Title: Protein Vstm2l (Vstm2l), Rattus norvegicus

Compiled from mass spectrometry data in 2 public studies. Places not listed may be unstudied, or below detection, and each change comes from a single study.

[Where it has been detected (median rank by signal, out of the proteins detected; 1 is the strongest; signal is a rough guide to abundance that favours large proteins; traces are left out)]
- neurointermediate lobe of pituitary	rank 4600 of 7000 (1 study)

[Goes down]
- thapsigargin 200 nM (16 h) vs untreated [rat INS-1E insulinoma cells]: 1.7-fold (n=2)
- thapsigargin 200 nM (24 h) vs untreated [rat INS-1E insulinoma cells]: 2-fold (n=2)